Pseudomonas aeruginosa PA14_06010 – DUF2780 domain-containing protein [A0A0H2ZKM0]

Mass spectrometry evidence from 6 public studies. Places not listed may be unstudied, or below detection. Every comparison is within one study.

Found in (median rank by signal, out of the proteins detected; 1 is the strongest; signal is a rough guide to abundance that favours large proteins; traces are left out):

* cultured cells | no. 1200 of 2200 (5 studies, 540 to 2100)

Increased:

* 6 h vs 1 h of growth [Pseudomonas aeruginosa PA14 liquid cultures]: 1.5-fold (n=4)
* 10 h vs 1 h of growth [Pseudomonas aeruginosa PA14 liquid cultures]: 1.8-fold (n=4)

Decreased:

* 24 h carbon starvation (after nitrogen starvation) vs 48 h nitrogen starvation [Pseudomonas aeruginosa UCBPP-PA14 cells in MOPS minimal medium]: 2.6-fold (n=4)